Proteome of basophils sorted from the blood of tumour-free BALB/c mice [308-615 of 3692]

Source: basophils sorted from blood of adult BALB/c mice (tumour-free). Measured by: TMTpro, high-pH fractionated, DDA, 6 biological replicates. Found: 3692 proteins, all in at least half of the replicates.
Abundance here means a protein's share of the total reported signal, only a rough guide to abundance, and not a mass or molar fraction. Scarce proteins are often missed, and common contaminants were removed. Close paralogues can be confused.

Rank	Symbol	Amount (%)
308	Cycs	0.055
309	Snrnp70	0.055
310	Por	0.055
311	Sucla2	0.054
312	Lasp1	0.054
313	Eprs1	0.054
314	Rpl12	0.054
315	Rplp2	0.054
316	Rpl18a	0.053
317	Tecr	0.053
318	Rbbp7	0.053
319	Rab7a	0.053
320	Hspe1	0.053
321	Uqcrc1	0.053
322	Zyx	0.053
323	Mta2	0.053
324	Acat1	0.053
325	Lrrfip1	0.052
326	Hnrnph1	0.052
327	H1-1	0.052
328	Atp2a2	0.052
329	Sf3b1	0.052
330	Csrp1	0.051
331	Rpl31	0.051
332	Kpnb1	0.051
333	Rpl8	0.051
334	Clta	0.051
335	Anp32a	0.051
336	Psma4	0.051
337	Bcap31	0.051
338	H2-D1	0.051
339	Ddost	0.05
340	Anxa11	0.05
341	Dpp3	0.05
342	Eml2	0.05
343	Dlst	0.05
344	Vasp	0.05
345	Fth1	0.05
346	Xdh	0.05
347	Pitpna	0.05
348	Pabpc1	0.05
349	Blmh	0.05
350	Cox6b1	0.05
351	Hip1r	0.05
352	Epb42	0.05
353	Cand1	0.05
354	Swap70	0.049
355	Cad	0.049
356	Fubp1	0.049
357	Tufm	0.049
358	Rhoa	0.049
359	Atp1a1	0.048
360	Asph	0.048
361	Cyp4f3	0.048
362	Rps23	0.048
363	Ttr	0.048
364	Hnrnpf	0.048
365	Ssr3	0.048
366	Ahnak	0.047
367	Snrpa	0.047
368	Srsf3	0.047
369	Ddb1	0.047
370	Rab27a	0.047
371	Flot2	0.047
372	Sdha	0.047
373	Capn1	0.047
374	Serbp1	0.047
375	Lmna	0.047
376	Rpl7a	0.046
377	Nsf	0.046
378	Matr3	0.046
379	Ppp1r12a	0.046
380	Srrt	0.045
381	Rps13	0.045
382	Glo1	0.045
383	Tmod3	0.045
384	Hdac1	0.045
385	Rac2	0.045
386	Mthfd1	0.045
387	Akr1b1	0.045
388	Cct7	0.044
389	Uba2	0.044
390	Add3	0.044
391	Elmo1	0.044
392	Dbnl	0.044
393	Ddx3x	0.044
394	Atic	0.044
395	Atp5pb	0.044
396	Dsp	0.044
397	Dld	0.043
398	Hexb	0.043
399	Pak2	0.043
400	Ncf2	0.043
401	Rps17	0.043
402	Stt3a	0.043
403	S100a11	0.043
404	Sec61a1	0.043
405	Ran	0.043
406	Psma6	0.043
407	Tardbp	0.043
408	Nup210	0.043
409	Acta2	0.042
410	Mcm3	0.042
411	Ywhag	0.042
412	Acin1	0.042
413	Hadhb	0.042
414	Psap	0.042
415	Idh3a	0.042
416	Phb1	0.042
417	Rps19	0.042
418	Rhog	0.041
419	Dhx15	0.041
420	Psmd1	0.041
421	Smarcc2	0.041
422	Srsf1	0.041
423	Plek	0.041
424	Flot1	0.041
425	Chd4	0.041
426	Shmt2	0.041
427	H2ac15	0.041
428	Vdac1	0.04
429	Raly	0.04
430	Atp5pf	0.04
431	Eif2s3x	0.04
432	Rps20	0.04
433	Rpl23	0.04
434	Spn	0.04
435	Ccar1	0.04
436	Prkcsh	0.04
437	Ccar2	0.04
438	Nqo2	0.04
439	Tmpo	0.04
440	Grb2	0.039
441	Rpl24	0.039
442	Clint1	0.039
443	Acadl	0.039
444	Gng12	0.039
445	Vapa	0.039
446	Mtco2	0.039
447	Casp3	0.039
448	Ranbp2	0.039
449	Prpf19	0.039
450	Capza2	0.039
451	Vwf	0.039
452	Rps15a	0.038
453	Sfxn1	0.038
454	Fen1	0.038
455	Igkc	0.038
456	Sdhb	0.038
457	Hnrnpul1	0.038
458	Ogdh	0.038
459	Rps7	0.038
460	Psmc6	0.038
461	Gsr	0.038
462	Ndufa4	0.038
463	Rpl13a	0.038
464	Hnrnpa0	0.037
465	Myo1g	0.037
466	Rpl27	0.037
467	Hcfc1	0.037
468	Mcm7	0.037
469	Rps6ka1	0.037
470	Psmc3	0.037
471	Ndufs1	0.037
472	Psmc1	0.037
473	Uqcrc2	0.037
474	Atp6v1a	0.037
475	Impa1	0.037
476	Npepps	0.037
477	Gatd3	0.036
478	Gm20431	0.036
479	Erh	0.036
480	Phb2	0.036
481	Usp5	0.036
482	Cndp2	0.036
483	Hmga1	0.036
484	Stt3b	0.036
485	Apobr	0.036
486	Ap2a2	0.035
487	Ptms	0.035
488	Nup93	0.035
489	Cox5b-ps	0.035
490	Fasn	0.035
491	Naga	0.035
492	Hnrnpa1	0.035
493	Ddx17	0.035
494	Adk	0.035
495	Erp29	0.035
496	Sae1	0.035
497	S100a13	0.035
498	Prkca	0.035
499	Tra2b	0.035
500	Acss2	0.035
501	Dctn2	0.035
502	Sec31a	0.035
503	Rpl21	0.035
504	Rpia	0.035
505	Cd84	0.034
506	Eef1d	0.034
507	Tars1	0.034
508	Rac1	0.034
509	Rnh1	0.034
510	Psma7	0.034
511	Fkbp4	0.034
512	Ak2	0.034
513	Ccdc88b	0.034
514	Psmd2	0.034
515	Pds5a	0.034
516	Rpl23a	0.034
517	Eif4a3	0.034
518	Aldh9a1	0.034
519	Stx3	0.034
520	Copb2	0.034
521	Ero1a	0.034
522	Mcm5	0.033
523	Srsf7	0.033
524	Srsf4	0.033
525	Dnm1l	0.033
526	Itgb7	0.033
527	Hadh	0.033
528	Rps11	0.033
529	Rps24	0.033
530	Cyrib	0.033
531	Prkacb	0.033
532	Vav1	0.033
533	Il16	0.033
534	Capn2	0.033
535	Rpl4	0.033
536	Xpnpep1	0.033
537	Adss1	0.033
538	Cd63	0.033
539	Psmd3	0.033
540	Rab10	0.032
541	Apoa1	0.032
542	Psmb2	0.032
543	Chchd3	0.032
544	Aifm1	0.032
545	Sri	0.032
546	Spcs2	0.032
547	Mapre1	0.032
548	Rpl17	0.032
549	Rpn2	0.032
550	Samhd1	0.032
551	Kif5b	0.032
552	Coro1c	0.032
553	Mcm6	0.032
554	Efhd2	0.031
555	Sf3a1	0.031
556	Psmd12	0.031
557	Rab3d	0.031
558	Dock11	0.031
559	Blvrb	0.031
560	Ap1m1	0.031
561	Capg	0.031
562	Pafah1b1	0.031
563	Psmd6	0.031
564	Rpl28	0.031
565	Arcn1	0.031
566	Gstp1	0.031
567	Rpl11	0.031
568	Psmc5	0.031
569	U2af2	0.031
570	Nckap1l	0.031
571	Arpc4	0.031
572	Pcna	0.031
573	Psmc4	0.031
574	Mtpn	0.03
575	Glb1	0.03
576	Adh5	0.03
577	Rab14	0.03
578	Psmd7	0.03
579	Khdrbs1	0.03
580	Cox5a	0.03
581	Ap2m1	0.03
582	Nars1	0.03
583	Sod2	0.03
584	Slc25a11	0.03
585	Arhgef6	0.03
586	Capza1	0.03
587	Vps35	0.03
588	Atp5if1	0.03
589	Celf2	0.03
590	Ddx46	0.03
591	Psmb8	0.03
592	Septin1	0.03
593	Csk	0.03
594	Gpd2	0.03
595	Copb1	0.03
596	Cast	0.03
597	Lyn	0.029
598	Flii	0.029
599	Srsf2	0.029
600	Tmed2	0.029
601	Map4	0.029
602	Atp5f1c	0.029
603	Gmfg	0.029
604	Eef1b	0.029
605	Arf3	0.029
606	Ide	0.029
607	Uqcrb	0.029
608	Smc2	0.029
609	Pnp	0.029
610	Nnt	0.029
611	Tmem43	0.029
612	Crip1	0.029
613	Sf3b2	0.029
614	Mpp1	0.028
615	Etfb	0.028